PICALM (Phosphatidylinositol-binding clathrin assembly protein) in Homo sapiens (entries 1 to 262 of 1050)

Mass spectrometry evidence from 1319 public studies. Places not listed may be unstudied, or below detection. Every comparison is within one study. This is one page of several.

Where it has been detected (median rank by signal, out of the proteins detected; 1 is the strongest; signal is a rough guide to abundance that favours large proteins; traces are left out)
- temporal lobe  rank 150 of 3800 (1 study)
- occipital cortex  rank 160 of 3800 (1 study)
- parietal cortex  rank 180 of 3700 (1 study)
- TIG-3 cells  rank 360 of 6700 (1 study)
- medulla oblongata  rank 280 of 2900 (1 study)
- BJ fibroblasts  rank 260 of 2500 (1 study)
- HCA2 fibroblasts  rank 250 of 2000 (1 study)
- articular chondrocytes  rank 360 of 4000 (2 studies, 330 to 390)
- bone marrow reticulocytes  rank 250 of 1700 (1 study)
- pancreatic cancer cell lines  rank 360 of 3500 (1 study)
- intestinal organoid monolayers (Homo sapiens with microbial community)  rank 490 of 6300 (1 study)
- intestinal epithelial cell monolayers  rank 490 of 5500 (1 study)
- HMC3 cells  rank 610 of 8100 (2 studies, 510 to 700)
- HEL92.1.7 cells  rank 520 of 5800 (1 study)
- myoblasts (Homo sapiens with Zika virus)  rank 390 of 3300 (1 study)
- iPSC-derived endothelial cells  rank 560 of 6700 (1 study)
- patient-derived tumoroids  rank 570 of 6600 (1 study)
- SCaBER cells  rank 520 of 5400 (1 study)
- hematopoietic stem cells  rank 430 of 3500 (1 study)
- Tig120 fibroblasts  rank 450 of 3500 (1 study)
- OVCAR-8 cells  rank 600 of 6000 (3 studies, 520 to 840)
- Merkel cell carcinoma xenograft tumor (Homo sapiens with Mus musculus)  rank 810 of 11000 (1 study)
- chorionic villi  rank 310 of 1500 (1 study)
- HFFF-TERT fibroblasts (Homo sapiens with human cytomegalovirus)  rank 620 of 5800 (1 study)
- MDA-MB-231-LM2 cells  rank 610 of 5600 (1 study)
- SET-2 cells  rank 630 of 5900 (1 study)
- nasal mucosa  rank 520 of 4000 (1 study)
- astrocytes (Homo sapiens with Severe acute respiratory syndrome coronavirus 2)  rank 640 of 5600 (1 study)
- bone marrow mesenchymal progenitor cells  rank 520 of 3500 (1 study)
- carotid artery  rank 410 of 2200 (1 study)
- low-grade serous ovarian cancer cells  rank 520 of 3400 (1 study)
- iPSC-derived astrocytes (Homo sapiens with JC polyomavirus)  rank 780 of 7600 (1 study)
- astrocytes (Homo sapiens with Human immunodeficiency virus 1 with Severe acute respiratory syndrome coronavirus 2)  rank 680 of 5600 (1 study)
- imBMEP-A cells  rank 540 of 3500 (1 study)
- bone marrow mesenchymal stromal cells  rank 630 of 4800 (2 studies, 580 to 680)
- organotypic epidermis  rank 750 of 6700 (1 study)
- bone marrow stromal stem cells  rank 560 of 3700 (1 study)
- hTERT RPE-1 cells  rank 780 of 7100 (3 studies, 440 to 1300)
- LM3 cells  rank 690 of 5300 (1 study)
- hTERT-BJ-5ta fibroblasts  rank 470 of 2300 (1 study)
- bronchial epithelial cells (Homo sapiens with Severe acute respiratory syndrome coronavirus 2)  rank 720 of 5400 (1 study)
- reticulocytes  rank 340 of 1200 (1 study)
- fibroblasts (Homo sapiens with human cytomegalovirus)  rank 800 of 6600 (1 study)
- kidney tubular epithelial cells  rank 940 of 9200 (1 study)
- HLE-B3 cells  rank 680 of 4600 (1 study)
- cancer-associated fibroblasts  rank 820 of 6700 (2 studies, 590 to 1000)
- HFFF-TERT fibroblasts  rank 830 of 6900 (2 studies, 810 to 850)
- proximal tubular epithelial cells  rank 800 of 6400 (1 study)
- GSC456 glioblastoma stem cells  rank 850 of 7000 (1 study)
- HFFF-TERT fibroblasts (Homo sapiens with Vaccinia virus)  rank 860 of 6900 (2 studies, 820 to 900)
- MEG-01 cells  rank 880 of 7300 (2 studies, 720 to 1000)
- decidua  rank 450 of 1900 (1 study)
- fibroblasts (Homo sapiens with Murine respirovirus)  rank 890 of 7300 (1 study)
- hepatic stellate cells  rank 840 of 6400 (1 study)
- placental villi  rank 600 of 3200 (1 study)
- dermal fibroblasts  rank 780 of 5300 (10 studies, middle half 700 to 1100)
- coronary artery smooth muscle cells  rank 640 of 3600 (2 studies, 550 to 740)
- bronchial epithelial cells (Homo sapiens with Severe acute respiratory syndrome-related coronavirus)  rank 790 of 5400 (1 study)
- IMR-90 cells  rank 940 of 7500 (1 study)
- Calu-3 cells (Homo sapiens with Severe acute respiratory syndrome coronavirus 2)  rank 930 of 7400 (4 studies, 430 to 1500)
- mitral valve  rank 590 of 3000 (1 study)
- HaCaT cells (Homo sapiens with Human alphaherpesvirus 1)  rank 830 of 5800 (1 study)
- glomeruli  rank 640 of 3400 (2 studies, 470 to 810)
- trophectoderm-like cells  rank 1000 of 8600 (1 study)
- glomerulus  rank 450 of 1700 (4 studies, 400 to 1300)
- adipose-derived stem cells  rank 620 of 3100 (1 study)
- Panc 10.05 cells  rank 820 of 5500 (1 study)
- dental pulp stem cells  rank 740 of 4400 (1 study)
- HFF-1 cells (Homo sapiens with Human betaherpesvirus 5)  rank 790 of 5100 (1 study)
- monocytes (Homo sapiens with Zika virus)  rank 600 of 2800 (1 study)
- placenta barrier model  rank 940 of 7000 (1 study)
- MRC-5 cells  rank 670 of 3500 (3 studies, 610 to 1000)
- bone marrow stromal cells  rank 600 of 2800 (2 studies, 500 to 690)
- HFE145 cells  rank 550 of 2400 (1 study)
- placental villi (Homo sapiens with Zika virus)  rank 640 of 3200 (1 study)
- 293T cells (Homo sapiens with Severe acute respiratory syndrome coronavirus 2)  rank 990 of 7600 (1 study)
- pancreatic tumor  rank 990 of 7600 (3 studies, 540 to 1400)
- BT-549 cells  rank 880 of 5900 (4 studies, 710 to 1600)
- Caco-2 cells  rank 800 of 4900 (6 studies, 360 to 1600)
- SNU-423 cells  rank 930 of 6600 (1 study)
- adrenal medulla  rank 560 of 2400 (1 study)
- kidney cortex  rank 780 of 4600 (2 studies, 680 to 890)
- LX-2 cells  rank 980 of 7300 (2 studies, 880 to 1100)
- podocytes  rank 600 of 2700 (2 studies, 540 to 650)
- mesenchymal stem cells  rank 800 of 4800 (4 studies, 460 to 1100)
- monocyte-derived mature dendritic cells (Homo sapiens with Human alphaherpesvirus 2)  rank 730 of 3900 (1 study)
- synovial fibroblasts  rank 750 of 4100 (2 studies, 620 to 890)
- Calu-3 cells  rank 1000 of 7400 (2 studies, 570 to 1500)
- enteroids  rank 950 of 6300 (1 study)
- pleura  rank 890 of 5500 (1 study)
- monocyte-derived mature dendritic cells (Homo sapiens with Human alphaherpesvirus 1)  rank 750 of 3900 (1 study)
- macrophages  rank 720 of 3600 (2 studies, 620 to 820)
- skin fibroblasts  rank 770 of 4100 (9 studies, middle half 500 to 990)
- A1847 cells  rank 800 of 4400 (1 study)
- renal proximal tubular epithelial cells  rank 1000 of 7500 (1 study)
- monocyte-derived macrophages  rank 750 of 3900 (10 studies, middle half 540 to 980)
- myoblasts  rank 630 of 2700 (2 studies, 430 to 820)
- fibroblasts  rank 920 of 5700 (6 studies, 430 to 1200)
- SK-MEL-239 cells  rank 840 of 4700 (1 study)
- OE33 cells  rank 830 of 4600 (2 studies, 560 to 1100)
- HMy2.C1R cells  rank 1100 of 7700 (1 study)
- K562 cells  rank 950 of 5900 (23 studies, middle half 610 to 1100)
- pericytes  rank 990 of 6500 (1 study)
- CFPAC-1 cells  rank 590 of 2300 (1 study)
- HFFF-TERT fibroblasts (Homo sapiens with Human betaherpesvirus 5)  rank 1000 of 7000 (2 studies)
- renal proximal tubular epithelial cells (Homo sapiens with BK polyomavirus)  rank 1100 of 7500 (1 study)
- SUM159PT cells  rank 930 of 5600 (6 studies, 380 to 1600)
- HUVEC  rank 970 of 6000 (7 studies, 780 to 2200)
- synovial membrane  rank 1000 of 7000 (1 study)
- UT-7 cells  rank 960 of 5900 (1 study)
- HCCLM3 cells  rank 960 of 5800 (1 study)
- colorectal cancer organoids  rank 990 of 6200 (3 studies, 560 to 1800)
- MRC-5 cells (Homo sapiens with Simian adenovirus Y25 with Severe acute respiratory syndrome coronavirus 2)  rank 970 of 5900 (1 study)
- SU.86.86 cells  rank 1100 of 7900 (1 study)
- BT-20 cells  rank 980 of 6000 (2 studies, 850 to 1100)
- WI-38 cells  rank 640 of 2500 (1 study)
- hCMEC/D3 cells  rank 940 of 5500 (2 studies, 890 to 990)
- melanoma  rank 1100 of 7300 (3 studies, 910 to 1800)
- BT40 cells  rank 870 of 4600 (1 study)
- cancer cell lines  rank 1100 of 6900 (2 studies, 830 to 1300)
- Hs 578T cells  rank 960 of 5600 (2 studies, 920 to 1000)
- spleen  rank 730 of 3200 (1 study)
- monocytes  rank 700 of 2900 (4 studies, 630 to 990)
- QH cells  rank 770 of 3500 (1 study)
- bone marrow mesenchymal stem cells  rank 820 of 4000 (3 studies, 630 to 2000)
- SK-BR-3 cells  rank 970 of 5600 (3 studies, 810 to 2200)
- ABC-1 cells  rank 750 of 3300 (1 study)
- skeletal muscle myotubes  rank 770 of 3400 (2 studies, 370 to 1200)
- PSN1 cells  rank 1200 of 8900 (1 study)
- CuFi-5 cells  rank 800 of 3700 (1 study)
- jejunal mucosa  rank 1100 of 6400 (1 study)
- head and neck squamous cell carcinoma tumor  rank 1300 of 9200 (1 study)
- astrocytes  rank 920 of 4800 (2 studies, 330 to 1500)
- SNU-C5 cells (Homo sapiens with Escherichia coli)  rank 1300 of 9100 (1 study)
- SaOS-2 cells  rank 990 of 5400 (2 studies, 370 to 1600)
- HFF-1 cells (Homo sapiens with Monkeypox virus)  rank 750 of 3000 (1 study)
- HEK293T cells (Homo sapiens with Severe acute respiratory syndrome coronavirus 2)  rank 990 of 5200 (1 study)
- low-grade serous ovarian carcinoma cell lines  rank 1000 of 5500 (1 study)
- T47D cells  rank 890 of 4300 (8 studies, middle half 800 to 1100)
- jejunal enterocytes  rank 1100 of 6200 (1 study)
- Caco-2 cells (Homo sapiens with Severe acute respiratory syndrome coronavirus 2)  rank 980 of 5100 (4 studies, 380 to 1300)
- ARPE-19 cells  rank 1100 of 6600 (2 studies, 1000 to 1200)
- luminal progenitor cells  rank 1100 of 5800 (1 study)
- trophectoderm stem cells  rank 760 of 3000 (1 study)
- MDA-MB-468 cells  rank 1100 of 6200 (4 studies, 480 to 2200)
- HPNE cells  rank 970 of 4900 (1 study)
- EGI-1 cells  rank 1100 of 5800 (1 study)
- A549-hACE2 cells  rank 1100 of 6700 (1 study)
- liver sinusoidal endothelial cells  rank 1200 of 6800 (1 study)
- RPE1 cells  rank 860 of 3800 (4 studies, 720 to 1100)
- kidney tubulointerstitium  rank 1200 of 6800 (1 study)
- SCC13 cells  rank 930 of 4400 (1 study)
- embryo  rank 480 of 1200 (1 study)
- TT cells  rank 1300 of 8100 (1 study)
- cartilage chondrocytes  rank 780 of 3100 (1 study)
- HFF-1 cells  rank 970 of 4700 (4 studies, 780 to 1800)
- BxPC-3 cells  rank 820 of 3300 (3 studies, 820 to 1100)
- JJN-3 cells  rank 1300 of 8400 (1 study)
- cardiac fibroblasts  rank 800 of 3200 (2 studies, 780 to 820)
- maternal-fetal contact region  rank 500 of 1200 (1 study)
- N/TERT-1 keratinocytes  rank 1200 of 6900 (1 study)
- H1792 cells  rank 780 of 2900 (1 study)
- SNU-C5 cells  rank 1300 of 8000 (1 study)
- temporal cortex  rank 1000 of 4800 (2 studies, 100 to 1900)
- monocyte-derived mature dendritic cells  rank 900 of 3900 (1 study)
- Flp-In T-REx 293 cells  rank 1300 of 8300 (1 study)
- SUIT-2.028 cells  rank 600 of 1700 (1 study)
- Huh-7 Lunet cells  rank 750 of 2700 (1 study)
- BJ-5ta cells  rank 1200 of 6400 (1 study)
- A549-hACE2 cells (Homo sapiens with Severe acute respiratory syndrome coronavirus 2)  rank 1200 of 6700 (1 study)
- jejunal enteroids  rank 1200 of 6700 (1 study)
- iPSC-derived macrophages  rank 980 of 4500 (4 studies, 940 to 1200)
- mature monocyte-derived dendritic cells  rank 900 of 3800 (1 study)
- LM2 cells  rank 1300 of 7400 (1 study)
- fibroblastic foci  rank 660 of 2000 (2 studies, 550 to 770)
- infrarenal aorta  rank 710 of 2300 (1 study)
- hepatocyte-like cells  rank 840 of 3300 (1 study)
- testicular peritubular cells  rank 760 of 2600 (2 studies, 750 to 760)
- circulating osteoprogenitor cells  rank 800 of 2900 (1 study)
- ovarian tumor  rank 1300 of 7300 (3 studies, 1200 to 2000)
- fibroblasts (Homo sapiens with Human betaherpesvirus 5)  rank 1200 of 6900 (1 study)
- Capan-2 cells  rank 910 of 3700 (2 studies, 850 to 960)
- SW1710 cells  rank 760 of 2500 (1 study)
- U251 cells  rank 1100 of 5400 (3 studies, 1100 to 2700)
- pericytes (Homo sapiens with Human immunodeficiency virus 1 with Severe acute respiratory syndrome coronavirus 2)  rank 1200 of 6500 (1 study)
- VCaP cells  rank 1200 of 6300 (2 studies)
- GAMG cells  rank 1300 of 7000 (2 studies, 880 to 1700)
- SKOV3-IP1 cells  rank 1200 of 6300 (1 study)
- iPSC-derived dopaminergic neurons  rank 1400 of 8800 (1 study)
- neutrophils  rank 820 of 2900 (5 studies, 580 to 1200)
- Patu-T cells  rank 800 of 2800 (1 study)
- carotid atherosclerotic plaque  rank 840 of 3000 (2 studies, 660 to 1000)
- midbrain organoids  rank 1000 of 4400 (2 studies)
- MCF7-TR cells  rank 550 of 1300 (1 study)
- C-28/I2 cells  rank 960 of 3800 (1 study)
- right ventricle myocardium  rank 790 of 2600 (1 study)
- 1BR3-hTERT cells  rank 1300 of 7400 (1 study)
- iPSC-derived retinal pigment epithelium  rank 1300 of 7600 (1 study)
- CD34+ hematopoietic stem/progenitor cells  rank 1300 of 7000 (1 study)
- umbilical vein endothelial cells  rank 1100 of 5400 (5 studies, 780 to 2100)
- Hep3B2.1-7 cells  rank 1300 of 6600 (1 study)
- small intestine epithelium  rank 470 of 890 (1 study)
- Flp-In 293 cells  rank 1400 of 7700 (1 study)
- lymphoma cell lines  rank 1500 of 9100 (1 study)
- HPAC cells  rank 1000 of 4300 (2 studies, 980 to 1100)
- Huh7 cells  rank 1300 of 7200 (11 studies, middle half 1100 to 2000)
- RCC4 cells  rank 1300 of 6300 (1 study)
- paraganglioma  rank 930 of 3500 (1 study)
- SK-HEP-1 cells  rank 960 of 3600 (1 study)
- NALM-6 cells  rank 1400 of 8100 (1 study)
- HPAF-II cells  rank 990 of 3800 (2 studies, 790 to 1200)
- tumor-associated macrophages  rank 1100 of 4700 (2 studies, 350 to 1800)
- LNCaP AI cells  rank 1300 of 6700 (1 study)
- MCF7 and T47D cells  rank 1400 of 7400 (1 study)
- NUGC-4 cells  rank 780 of 2300 (1 study)
- HaCaT cells  rank 1200 of 5800 (5 studies, 790 to 2300)
- pancreatic stroma  rank 720 of 2000 (1 study)
- lymph node  rank 730 of 2000 (1 study)
- dermal lymphatic endothelial cells  rank 1100 of 4600 (1 study)
- KGN cells  rank 1000 of 4100 (3 studies, 920 to 1200)
- 3D bone model  rank 940 of 3300 (1 study)
- NCI-H660 cells  rank 1600 of 9500 (1 study)
- SF188 cells  rank 860 of 2800 (1 study)
- mammary epithelial and breast cancer cell lines  rank 1100 of 4300 (1 study)
- pericytes (Homo sapiens with Severe acute respiratory syndrome coronavirus 2)  rank 1300 of 6500 (1 study)
- vertebra  rank 1200 of 5700 (1 study)
- HCC1937 cells  rank 1000 of 4100 (1 study)
- kidney  rank 910 of 3100 (8 studies, middle half 860 to 1000)
- Huh7 cells (Homo sapiens with SARS coronavirus)  rank 1300 of 6500 (1 study)
- OECM-1 cells  rank 1300 of 6700 (1 study)
- Panc-1 cells  rank 1200 of 5600 (8 studies, middle half 910 to 1700)
- MDA-MB-231 cells  rank 1100 of 4500 (37 studies, middle half 720 to 1300)
- foreskin fibroblasts  rank 910 of 3000 (3 studies, 550 to 1100)
- kidney tubules  rank 1200 of 5000 (1 study)
- NCH82 cells  rank 850 of 2600 (1 study)
- Huh7 cells (Homo sapiens with Severe acute respiratory syndrome coronavirus 2)  rank 1300 of 5900 (2 studies, 900 to 1700)
- KG-1a cells  rank 1300 of 6000 (1 study)
- NCI-H929 cells  rank 1500 of 8500 (1 study)
- THP-1 macrophages  rank 1100 of 4000 (10 studies, middle half 990 to 1400)
- perirhinal cortex  rank 1200 of 4900 (1 study)
- iPSC-derived astrocytes  rank 1400 of 6800 (4 studies, 790 to 1500)
- blood platelets  rank 850 of 2600 (2 studies, 560 to 1100)
- microglia  rank 1400 of 7200 (1 study)
- bronchial epithelial cells  rank 1000 of 3600 (2 studies, 840 to 1200)
- LS1034 cells  rank 1500 of 7900 (1 study)
- mature monocyte-derived dendritic cells (Homo sapiens with human herpesvirus 1)  rank 1000 of 3800 (1 study)
- prostate cancer cells  rank 1500 of 8400 (2 studies, 1000 to 2000)
- glioblastoma stem cells  rank 910 of 2900 (2 studies, 680 to 1100)
- hepatic progenitor cells  rank 980 of 3400 (1 study)
- RERF-LC-KJ cells  rank 970 of 3300 (1 study)
- entorhinal cortex  rank 1200 of 4800 (1 study)
- B cells  rank 1200 of 4900 (2 studies, 560 to 1800)
- cervical squamous cell carcinoma cells  rank 1400 of 6300 (1 study)
- Huh7 xenograft tumor (Homo sapiens with Mus musculus)  rank 1100 of 4400 (1 study)
- lentoid bodies  rank 1600 of 8700 (1 study)
- KYSE-270 cells  rank 1600 of 8300 (1 study)
- JeKo-1 cells  rank 1300 of 5500 (1 study)
- pancreatic duct-like organoids  rank 1200 of 5200 (2 studies, 1000 to 1400)
- epithelium overlying fibroblastic foci  rank 860 of 2500 (1 study)
- MD55A3 cells  rank 1500 of 7700 (1 study)
- OE19 cells  rank 980 of 3200 (1 study)
- HFFF2 cells (Homo sapiens with Human betaherpesvirus 5)  rank 1400 of 6800 (1 study)